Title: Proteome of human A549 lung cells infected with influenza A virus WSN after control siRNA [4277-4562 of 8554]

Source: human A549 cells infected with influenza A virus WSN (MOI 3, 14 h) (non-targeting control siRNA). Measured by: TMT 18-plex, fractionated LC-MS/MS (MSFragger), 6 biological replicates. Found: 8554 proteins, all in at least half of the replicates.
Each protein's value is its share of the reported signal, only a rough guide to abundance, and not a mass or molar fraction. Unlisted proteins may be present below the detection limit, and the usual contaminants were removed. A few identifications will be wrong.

Nucleolar and spindle-associated protein 1 (NUSAP1) [Q9BXS6]: 20 ppm; Replication termination factor 2 (RTF2) [Q9BY42]: 20 ppm; Fructose-bisphosphate aldolase C (ALDOC) [P09972]: 20 ppm; Mediator of RNA polymerase II transcription subunit 13-like (MED13L) [Q71F56]: 20 ppm; F-box/WD repeat-containing protein 11 (FBXW11) [Q9UKB1]: 20 ppm; Centrosomal protein of 55 kDa (CEP55) [Q53EZ4]: 20 ppm; Kinesin-like protein KIF22 (KIF22) [Q14807]: 20 ppm; DNA-directed RNA polymerase II subunit RPB4 (POLR2D) [O15514]: 20 ppm; Polyamine-transporting ATPase 13A3 (ATP13A3) [Q9H7F0]: 20 ppm; SWI/SNF-related matrix-associated actin-dependent regulator of chromatin subfamily B member 1 (SMARCB1) [Q12824]: 20 ppm; Tetratricopeptide repeat protein 38 (TTC38) [Q5R3I4]: 20 ppm; Protein ECT2 (ECT2) [Q9H8V3]: 20 ppm; MAP7 domain-containing protein 3 (MAP7D3) [Q8IWC1]: 20 ppm; rRNA-processing protein UTP23 homolog (UTP23) [Q9BRU9]: 20 ppm, detected in 5 of 6; C-Maf-inducing protein (CMIP) [Q8IY22]: 20 ppm; Phosphatidylinositol transfer protein alpha isoform (PITPNA) [Q00169]: 20 ppm; Large ribosomal subunit protein uL30m (MRPL30) [Q8TCC3]: 20 ppm; Ubiquitin-conjugating enzyme E2 Q1 (UBE2Q1) [Q7Z7E8]: 20 ppm; Renin receptor (ATP6AP2) [O75787]: 20 ppm; Casein kinase I isoform gamma-3 (CSNK1G3) [Q9Y6M4]: 20 ppm; Ragulator complex protein LAMTOR5 (LAMTOR5) [O43504]: 20 ppm; E3 ubiquitin-protein ligase RNF113A (RNF113A) [O15541]: 20 ppm; Probable bifunctional dTTP/UTP pyrophosphatase/methyltransferase protein (ASMTL) [O95671]: 20 ppm; Transmembrane prolyl 4-hydroxylase (P4HTM) [Q9NXG6]: 20 ppm; Protein-glucosylgalactosylhydroxylysine glucosidase (PGGHG) [Q32M88]: 20 ppm; COP9 signalosome complex subunit 7a (COPS7A) [Q9UBW8]: 20 ppm, detected in 5 of 6; NAD-dependent protein deacetylase sirtuin-1 (SIRT1) [Q96EB6]: 20 ppm; Integrator complex subunit 10 (INTS10) [Q9NVR2]: 20 ppm, detected in 5 of 6; Protein CUSTOS (CUSTOS) [Q96C57]: 20 ppm; Synaptosomal-associated protein 23 (SNAP23) [O00161]: 20 ppm.
Partner of Y14 and mago (PYM1) [Q9BRP8]: 20 ppm; 1-phosphatidylinositol 3-phosphate 5-kinase (PIKFYVE) [Q9Y2I7]: 20 ppm; Protrudin (ZFYVE27) [Q5T4F4]: 20 ppm; cGMP-inhibited 3',5'-cyclic phosphodiesterase 3A (PDE3A) [Q14432]: 20 ppm; cAMP-dependent protein kinase type II-beta regulatory subunit (PRKAR2B) [P31323]: 20 ppm; Polyhomeotic-like protein 3 (PHC3) [Q8NDX5]: 20 ppm; NADH dehydrogenase [ubiquinone] 1 subunit C1, mitochondrial (NDUFC1) [O43677]: 20 ppm; Porphobilinogen deaminase (HMBS) [P08397]: 20 ppm; RalBP1-associated Eps domain-containing protein 1 (REPS1) [Q96D71]: 20 ppm; DnaJ homolog subfamily C member 16 (DNAJC16) [Q9Y2G8]: 20 ppm; ER membrane protein complex subunit 5 (MMGT1) [Q8N4V1]: 20 ppm; GDNF-inducible zinc finger protein 1 (GZF1) [Q9H116]: 20 ppm; Ubiquitin-conjugating enzyme E2 variant 1 (UBE2V1) [Q13404]: 20 ppm; Bifunctional coenzyme A synthase (COASY) [Q13057]: 20 ppm; EARP and GARP complex-interacting protein 1 (EIPR1) [Q53HC9]: 20 ppm; Protein DPCD (DPCD) [Q9BVM2]: 20 ppm; UDP-glucuronic acid decarboxylase 1 (UXS1) [Q8NBZ7]: 20 ppm; Histone-lysine N-methyltransferase SETDB1 (SETDB1) [Q15047]: 20 ppm; Little elongation complex subunit 2 (ICE2) [Q659A1]: 20 ppm; E3 ubiquitin-protein transferase MAEA (MAEA) [Q7L5Y9]: 20 ppm; Transducin-like enhancer protein 3 (TLE3) [Q04726]: 20 ppm; WD repeat-containing protein 26 (WDR26) [Q9H7D7]: 20 ppm; Protoporphyrinogen oxidase (PPOX) [P50336]: 20 ppm; Tryptophan--tRNA ligase, mitochondrial (WARS2) [Q9UGM6]: 20 ppm; DNA-directed RNA polymerase II subunit RPB9 (POLR2I) [P36954]: 20 ppm; Small ribosomal subunit protein uS10m (MRPS10) [P82664]: 20 ppm; Ribonuclease P protein subunit p40 (RPP40) [O75818]: 20 ppm, detected in 5 of 6; Guanine nucleotide exchange factor VAV2 (VAV2) [P52735]: 20 ppm; STARD3 N-terminal-like protein (STARD3NL) [O95772]: 20 ppm; Histone acetyltransferase KAT2A (KAT2A) [Q92830]: 20 ppm.
Roquin-1 (RC3H1) [Q5TC82]: 20 ppm; Peptidyl-prolyl cis-trans isomerase-like 3 (PPIL3) [Q9H2H8]: 20 ppm; Cohesin subunit SA-1 (STAG1) [Q8WVM7]: 20 ppm; Sorting nexin-13 (SNX13) [Q9Y5W8]: 20 ppm; CCAAT/enhancer-binding protein beta (CEBPB) [P17676]: 20 ppm; GA-binding protein subunit beta-1 (GABPB1) [Q06547]: 20 ppm; Deaminated glutathione amidase (NIT1) [Q86X76]: 20 ppm; FYVE, RhoGEF and PH domain-containing protein 4 (FGD4) [Q96M96]: 20 ppm; 7-methylguanosine phosphate-specific 5'-nucleotidase (NT5C3B) [Q969T7]: 20 ppm; Endoplasmic reticulum protein SC65 (P3H4) [Q92791]: 20 ppm; Beta-1,4-glucuronyltransferase 1 (B4GAT1) [O43505]: 20 ppm; Glutaryl-CoA dehydrogenase, mitochondrial (GCDH) [Q92947]: 20 ppm; Nuclear nucleic acid-binding protein C1D (C1D) [Q13901]: 20 ppm; F-box only protein 11 (FBXO11) [Q86XK2]: 20 ppm; Calretinin (CALB2) [P22676]: 20 ppm; Ras-related GTP-binding protein C (RRAGC) [Q9HB90]: 20 ppm; Metaxin-3 (MTX3) [Q5HYI7]: 20 ppm; Proteasome subunit beta type-10 (PSMB10) [P40306]: 20 ppm; Ubiquitin carboxyl-terminal hydrolase 48 (USP48) [Q86UV5]: 20 ppm; Vacuolar protein sorting-associated protein 26C (VPS26C) [O14972]: 20 ppm; Low-density lipoprotein receptor-related protein 5 (LRP5) [O75197]: 20 ppm, detected in 3 of 6; Dystrobrevin beta (DTNB) [O60941]: 20 ppm; DNA-directed RNA polymerase I subunit RPA43 (POLR1F) [Q3B726]: 20 ppm; Thymidine kinase 2, mitochondrial (TK2) [O00142]: 19 ppm; Inhibitor of growth protein 2 (ING2) [Q9H160]: 19 ppm; mRNA (2'-O-methyladenosine-N(6)-)-methyltransferase (PCIF1) [Q9H4Z3]: 19 ppm; Glycerophosphocholine phosphodiesterase GPCPD1 (GPCPD1) [Q9NPB8]: 19 ppm; DNA-directed RNA polymerase II subunit GRINL1A (POLR2M) [P0CAP2]: 19 ppm; Mitochondrial amidoxime reducing component 2 (MTARC2) [Q969Z3]: 19 ppm; Dipeptidyl peptidase 2 (DPP7) [Q9UHL4]: 19 ppm.
Upstream stimulatory factor 1 (USF1) [P22415]: 19 ppm; Tumor necrosis factor receptor superfamily member 10B (TNFRSF10B) [O14763]: 19 ppm; CCN family member 2 (CCN2) [P29279]: 19 ppm; Ribosome assembly protein METTL17, mitochondrial (METTL17) [Q9H7H0]: 19 ppm; Rab5 GDP/GTP exchange factor (RABGEF1) [Q9UJ41]: 19 ppm; Nuclear distribution protein nudE homolog 1 (NDE1) [Q9NXR1]: 19 ppm; Helicase ARIP4 (RAD54L2) [Q9Y4B4]: 19 ppm; Ubiquitin-conjugating enzyme E2 E1 (UBE2E1) [P51965]: 19 ppm; Mitochondrial import inner membrane translocase subunit TIM16 (PAM16) [Q9Y3D7]: 19 ppm; Membrane-associated guanylate kinase, WW and PDZ domain-containing protein 1 (MAGI1) [Q96QZ7]: 19 ppm; Embigin (EMB) [Q6PCB8]: 19 ppm; Transmembrane protein 11, mitochondrial (TMEM11) [P17152]: 19 ppm; Peptidyl-prolyl cis-trans isomerase NIMA-interacting 1 (PIN1) [Q13526]: 19 ppm; N-alpha-acetyltransferase 16, NatA auxiliary subunit (NAA16) [Q6N069]: 19 ppm; Probable glutathione peroxidase 8 (GPX8) [Q8TED1]: 19 ppm; DNA/RNA-binding protein KIN17 (KIN) [O60870]: 19 ppm; NEDD8 ultimate buster 1 (NUB1) [Q9Y5A7]: 19 ppm; Synaptotagmin-1 (SYT1) [P21579]: 19 ppm; Alpha-mannosidase 2C1 (MAN2C1) [Q9NTJ4]: 19 ppm; NADH dehydrogenase [ubiquinone] 1 alpha subcomplex subunit 3 (NDUFA3) [O95167]: 19 ppm; Ras-related protein Rab-12 (RAB12) [Q6IQ22]: 19 ppm; UDP-N-acetylhexosamine pyrophosphorylase-like protein 1 (UAP1L1) [Q3KQV9]: 19 ppm; Echinoderm microtubule-associated protein-like 3 (EML3) [Q32P44]: 19 ppm; Vezatin (VEZT) [Q9HBM0]: 19 ppm; MAP kinase-activating death domain protein (MADD) [Q8WXG6]: 19 ppm; Protein zwilch homolog (ZWILCH) [Q9H900]: 19 ppm; Alpha-1,6-mannosyl-glycoprotein 2-beta-N-acetylglucosaminyltransferase (MGAT2) [Q10469]: 19 ppm; Zinc finger protein Rlf (RLF) [Q13129]: 19 ppm; tRNA-dihydrouridine(16/17) synthase [NAD(P)(+)]-like (DUS1L) [Q6P1R4]: 19 ppm; ATP-binding cassette sub-family C member 5 (ABCC5) [O15440]: 19 ppm.
NF-kappa-B essential modulator (IKBKG) [Q9Y6K9]: 19 ppm; Protein JTB (JTB) [O76095]: 19 ppm; Activating signal cointegrator 1 complex subunit 1 (ASCC1) [Q8N9N2]: 19 ppm; Glucose 1,6-bisphosphate synthase (PGM2L1) [Q6PCE3]: 19 ppm; Mediator of RNA polymerase II transcription subunit 24 (MED24) [O75448]: 19 ppm; Echinoderm microtubule-associated protein-like 2 (EML2) [O95834]: 19 ppm; Protein GPR108 (GPR108) [Q9NPR9]: 19 ppm; Tuberin (TSC2) [P49815]: 19 ppm; UAP56-interacting factor (FYTTD1) [Q96QD9]: 19 ppm; ADP-ribosylation factor 5 (ARF5) [P84085]: 19 ppm, detected in 5 of 6; Tumor necrosis factor receptor superfamily member 5 (CD40) [P25942]: 19 ppm; Small ribosomal subunit protein uS17m (MRPS17) [Q9Y2R5]: 19 ppm, detected in 5 of 6; Ubiquitin carboxyl-terminal hydrolase 40 (USP40) [Q9NVE5]: 19 ppm; IQ motif and SEC7 domain-containing protein 2 (IQSEC2) [Q5JU85]: 19 ppm; Serine/threonine-protein kinase D2 (PRKD2) [Q9BZL6]: 19 ppm; tRNA-splicing endonuclease subunit Sen54 (TSEN54) [Q7Z6J9]: 19 ppm; Phosphatidylinositol 5-phosphate 4-kinase type-2 gamma (PIP4K2C) [Q8TBX8]: 19 ppm; Agrin (AGRN) [O00468]: 19 ppm; Sigma intracellular receptor 2 (TMEM97) [Q5BJF2]: 19 ppm, detected in 4 of 6; Caspase-7 (CASP7) [P55210]: 19 ppm; Fumarylacetoacetase (FAH) [P16930]: 19 ppm; Centrosomal protein of 85 kDa (CEP85) [Q6P2H3]: 19 ppm; Gigaxonin (GAN) [Q9H2C0]: 19 ppm; TELO2-interacting protein 1 homolog (TTI1) [O43156]: 19 ppm; S100P-binding protein (S100PBP) [Q96BU1]: 19 ppm; Centrosomal protein of 290 kDa (CEP290) [O15078]: 19 ppm; Metal transporter CNNM3 (CNNM3) [Q8NE01]: 19 ppm; Selenoprotein H (SELENOH) [Q8IZQ5]: 19 ppm; Syntaxin-8 (STX8) [Q9UNK0]: 19 ppm; Deoxynucleotidyltransferase terminal-interacting protein 1 (DNTTIP1) [Q9H147]: 19 ppm.
Dual specificity protein phosphatase 23 (DUSP23) [Q9BVJ7]: 19 ppm; Transcription factor p65 (RELA) [Q04206]: 19 ppm; Condensin-2 complex subunit G2 (NCAPG2) [Q86XI2]: 19 ppm; Choline/ethanolamine transporter FLVCR1 (FLVCR1) [Q9Y5Y0]: 19 ppm, detected in 5 of 6; tRNA selenocysteine 1-associated protein 1 (TRNAU1AP) [Q9NX07]: 19 ppm; Non-structural maintenance of chromosomes element 1 homolog (NSMCE1) [Q8WV22]: 19 ppm; Mitochondrial tRNA methylthiotransferase CDK5RAP1 (CDK5RAP1) [Q96SZ6]: 19 ppm; Non-lysosomal glucosylceramidase (GBA2) [Q9HCG7]: 19 ppm; Semaphorin-4C (SEMA4C) [Q9C0C4]: 19 ppm; DNA polymerase epsilon subunit 3 (POLE3) [Q9NRF9]: 19 ppm; Phosphopantothenate--cysteine ligase (PPCS) [Q9HAB8]: 19 ppm; ADP-ribose glycohydrolase OARD1 (OARD1) [Q9Y530]: 19 ppm; Transmembrane protein 209 (TMEM209) [Q96SK2]: 19 ppm; Zinc finger CCHC domain-containing protein 9 (ZCCHC9) [Q8N567]: 19 ppm; Beta-1-syntrophin (SNTB1) [Q13884]: 19 ppm; Nuclear envelope pore membrane protein POM 121C (POM121C) [A8CG34]: 19 ppm; Ragulator complex protein LAMTOR2 (LAMTOR2) [Q9Y2Q5]: 19 ppm; Glycoprotein-N-acetylgalactosamine 3-beta-galactosyltransferase 1 (C1GALT1) [Q9NS00]: 19 ppm; Alpha-globin transcription factor CP2 (TFCP2) [Q12800]: 19 ppm; Inactive rhomboid protein 2 (RHBDF2) [Q6PJF5]: 19 ppm; Protein BRICK1 (BRK1) [Q8WUW1]: 19 ppm; Protein fem-1 homolog B (FEM1B) [Q9UK73]: 19 ppm; Trans-3-hydroxy-L-proline dehydratase (L3HYPDH) [Q96EM0]: 19 ppm; Nuclear factor of activated T-cells 5 (NFAT5) [O94916]: 19 ppm; N(G),N(G)-dimethylarginine dimethylaminohydrolase 1 (DDAH1) [O94760]: 19 ppm; LIM and senescent cell antigen-like-containing domain protein 1 (LIMS1) [P48059]: 19 ppm; Vitamin K epoxide reductase complex subunit 1-like protein 1 (VKORC1L1) [Q8N0U8]: 19 ppm; Receptor for retinol uptake STRA6 (STRA6) [Q9BX79]: 19 ppm; UDP-N-acetylglucosamine--dolichyl-phosphate N-acetylglucosaminephosphotransferase (DPAGT1) [Q9H3H5]: 19 ppm; E3 SUMO-protein ligase ZNF451 (ZNF451) [Q9Y4E5]: 18 ppm.
KAT8 regulatory NSL complex subunit 3 (KANSL3) [Q9P2N6]: 18 ppm; Lysine-specific demethylase 9 (RSBN1) [Q5VWQ0]: 18 ppm; BLOC-2 complex member HPS6 (HPS6) [Q86YV9]: 18 ppm; Chromodomain-helicase-DNA-binding protein 6 (CHD6) [Q8TD26]: 18 ppm; Probable ATP-dependent RNA helicase DDX60 (DDX60) [Q8IY21]: 18 ppm; Probable E3 ubiquitin-protein ligase DTX2 (DTX2) [Q86UW9]: 18 ppm; Hypoxia-inducible factor 1-alpha inhibitor (HIF1AN) [Q9NWT6]: 18 ppm; Integrator complex subunit 5 (INTS5) [Q6P9B9]: 18 ppm; Protein TASOR 2 (TASOR2) [Q5VWN6]: 18 ppm; Autophagy protein 5 (ATG5) [Q9H1Y0]: 18 ppm; E3 ubiquitin-protein ligase DTX3L (DTX3L) [Q8TDB6]: 18 ppm; Peroxisomal ATPase PEX6 (PEX6) [Q13608]: 18 ppm; General transcription factor IIH subunit 3 (GTF2H3) [Q13889]: 18 ppm; E3 ubiquitin-protein ligase RING2 (RNF2) [Q99496]: 18 ppm; DNA polymerase beta (POLB) [P06746]: 18 ppm; Volume-regulated anion channel subunit LRRC8E (LRRC8E) [Q6NSJ5]: 18 ppm; Sodium-dependent phosphate transporter 2 (SLC20A2) [Q08357]: 18 ppm; Ethylmalonyl-CoA decarboxylase (ECHDC1) [Q9NTX5]: 18 ppm, detected in 5 of 6; Type 1 phosphatidylinositol 4,5-bisphosphate 4-phosphatase (PIP4P1) [Q86T03]: 18 ppm; Transmembrane protein 160 (TMEM160) [Q9NX00]: 18 ppm; Coiled-coil domain-containing protein 167 (CCDC167) [Q9P0B6]: 18 ppm; Presenilin-associated rhomboid-like protein, mitochondrial (PARL) [Q9H300]: 18 ppm; Mucosa-associated lymphoid tissue lymphoma translocation protein 1 (MALT1) [Q9UDY8]: 18 ppm; Microspherule protein 1 (MCRS1) [Q96EZ8]: 18 ppm; ATPase family AAA domain-containing protein 5 (ATAD5) [Q96QE3]: 18 ppm; UDP-glucuronosyltransferase 1A6 (UGT1A6) [P19224]: 18 ppm; Kinesin-like protein KIF20A (KIF20A) [O95235]: 18 ppm; Nuclear receptor-binding protein (NRBP1) [Q9UHY1]: 18 ppm; RelA-associated inhibitor (PPP1R13L) [Q8WUF5]: 18 ppm; UV radiation resistance-associated gene protein (UVRAG) [Q9P2Y5]: 18 ppm.
Mitochondrial fission process protein 1 (MTFP1) [Q9UDX5]: 18 ppm; ADP-ribosylation factor-binding protein GGA1 (GGA1) [Q9UJY5]: 18 ppm; DNA (cytosine-5)-methyltransferase 3A (DNMT3A) [Q9Y6K1]: 18 ppm; Tumor protein p53-inducible protein 11 (TP53I11) [O14683]: 18 ppm, detected in 5 of 6; Argininosuccinate synthase (ASS1) [P00966]: 18 ppm; Plexin-B1 (PLXNB1) [O43157]: 18 ppm; H/ACA ribonucleoprotein complex subunit 2 (NHP2) [Q9NX24]: 18 ppm; Adhesion G-protein coupled receptor G6 (ADGRG6) [Q86SQ4]: 18 ppm; Copper chaperone for superoxide dismutase (CCS) [O14618]: 18 ppm; ADP-ribosylation factor-like protein 3 (ARL3) [P36405]: 18 ppm; Annexin A8-like protein 1 (ANXA8L1) [Q5VT79]: 18 ppm; Intraflagellar transport protein 43 homolog (IFT43) [Q96FT9]: 18 ppm; Ubiquitin carboxyl-terminal hydrolase 42 (USP42) [Q9H9J4]: 18 ppm; Arf-GAP with SH3 domain, ANK repeat and PH domain-containing protein 1 (ASAP1) [Q9ULH1]: 18 ppm; Amyloid-beta precursor protein (APP) [P05067]: 18 ppm; Transmembrane anterior posterior transformation protein 1 homolog (TAPT1) [Q6NXT6]: 18 ppm; Sterol regulatory element-binding protein 1 (SREBF1) [P36956]: 18 ppm; CDGSH iron-sulfur domain-containing protein 3, mitochondrial (CISD3) [P0C7P0]: 18 ppm; mRNA-capping enzyme (RNGTT) [O60942]: 18 ppm; Protein KHNYN (KHNYN) [O15037]: 18 ppm; Discoidin, CUB and LCCL domain-containing protein 1 (DCBLD1) [Q8N8Z6]: 18 ppm; Transient receptor potential cation channel subfamily M member 7 (TRPM7) [Q96QT4]: 18 ppm; RING-type E3 ubiquitin-protein ligase PPIL2 (PPIL2) [Q13356]: 18 ppm; AT-rich interactive domain-containing protein 3A (ARID3A) [Q99856]: 18 ppm; DNA-directed RNA polymerase III subunit RPC5 (POLR3E) [Q9NVU0]: 18 ppm; Transportin-2 (TNPO2) [O14787]: 18 ppm; Glucosamine 6-phosphate N-acetyltransferase (GNPNAT1) [Q96EK6]: 18 ppm; Sorting nexin-9 (SNX9) [Q9Y5X1]: 18 ppm; Syntaxin-10 (STX10) [O60499]: 18 ppm; PDZ domain-containing protein 11 (PDZD11) [Q5EBL8]: 18 ppm.
Small ribosomal subunit protein mS33 (MRPS33) [Q9Y291]: 18 ppm; DCN1-like protein 1 (DCUN1D1) [Q96GG9]: 18 ppm; Cell cycle progression protein 1 (CCPG1) [Q9ULG6]: 18 ppm; F-box only protein 38 (FBXO38) [Q6PIJ6]: 18 ppm; Dedicator of cytokinesis protein 9 (DOCK9) [Q9BZ29]: 18 ppm; CCN family member 1 (CCN1) [O00622]: 18 ppm; Zinc finger protein OZF (ZNF146) [Q15072]: 18 ppm; Zinc finger E-box-binding homeobox 1 (ZEB1) [P37275]: 18 ppm; Inactive tyrosine-protein kinase transmembrane receptor ROR1 (ROR1) [Q01973]: 18 ppm; tRNA (adenine(58)-N(1))-methyltransferase catalytic subunit TRMT61A (TRMT61A) [Q96FX7]: 18 ppm; 52 kDa repressor of the inhibitor of the protein kinase (THAP12) [O43422]: 18 ppm; Pumilio homolog 2 (PUM2) [Q8TB72]: 18 ppm; Pantothenate kinase 2, mitochondrial (PANK2) [Q9BZ23]: 18 ppm; Arginyl-tRNA--protein transferase 1 (ATE1) [O95260]: 18 ppm; Ubiquitin-like protein NEDD8 (NEDD8) [Q15843]: 18 ppm, detected in 5 of 6; Ribonuclease P protein subunit p29 (POP4) [O95707]: 18 ppm, detected in 5 of 6; Ribosomal protein S6 kinase alpha-4 (RPS6KA4) [O75676]: 18 ppm; Transcription factor SPT20 homolog (SUPT20H) [Q8NEM7]: 18 ppm; Patatin-like phospholipase domain-containing protein 4 (PNPLA4) [P41247]: 18 ppm; Neurogenic locus notch homolog protein 2 (NOTCH2) [Q04721]: 18 ppm; Tudor domain-containing protein 3 (TDRD3) [Q9H7E2]: 18 ppm; Mitochondrial nicotinamide adenine dinucleotide transporter SLC25A51 (SLC25A51) [Q9H1U9]: 18 ppm; Sialidase-1 (NEU1) [Q99519]: 18 ppm; Iron-sulfur cluster co-chaperone protein HscB (HSCB) [Q8IWL3]: 18 ppm; Kinase suppressor of Ras 1 (KSR1) [Q8IVT5]: 18 ppm; Serine/threonine-protein phosphatase 6 regulatory subunit 1 (PPP6R1) [Q9UPN7]: 18 ppm; RNA 3'-terminal phosphate cyclase (RTCA) [O00442]: 18 ppm; 3-oxoacyl-[acyl-carrier-protein] synthase, mitochondrial (OXSM) [Q9NWU1]: 18 ppm; G-protein coupled receptor 39 (GPR39) [O43194]: 18 ppm; Glutaminyl-peptide cyclotransferase-like protein (QPCTL) [Q9NXS2]: 18 ppm.
tRNA dimethylallyltransferase (TRIT1) [Q9H3H1]: 18 ppm; Fanconi anemia group M protein (FANCM) [Q8IYD8]: 18 ppm, detected in 5 of 6; Golgi phosphoprotein 3 (GOLPH3) [Q9H4A6]: 18 ppm; Serine/threonine-protein kinase 32C (STK32C) [Q86UX6]: 18 ppm; Intermembrane lipid transfer protein VPS13B (VPS13B) [Q7Z7G8]: 18 ppm; MTOR-associated protein MEAK7 (MEAK7) [Q6P9B6]: 17 ppm; Gasdermin-E (GSDME) [O60443]: 17 ppm; Acetyl-coenzyme A transporter 1 (SLC33A1) [O00400]: 17 ppm; Cyclin-C (CCNC) [P24863]: 17 ppm; Inosine triphosphate pyrophosphatase (ITPA) [Q9BY32]: 17 ppm; E3 ubiquitin-protein ligase TRIM21 (TRIM21) [P19474]: 17 ppm; E3 ubiquitin-protein ligase HECTD3 (HECTD3) [Q5T447]: 17 ppm; Cyclin-dependent kinase 4 (CDK4) [P11802]: 17 ppm; UPF0690 protein C1orf52 (C1orf52) [Q8N6N3]: 17 ppm; Adenylate cyclase type 9 (ADCY9) [O60503]: 17 ppm; Cordon-bleu protein-like 1 (COBLL1) [Q53SF7]: 17 ppm.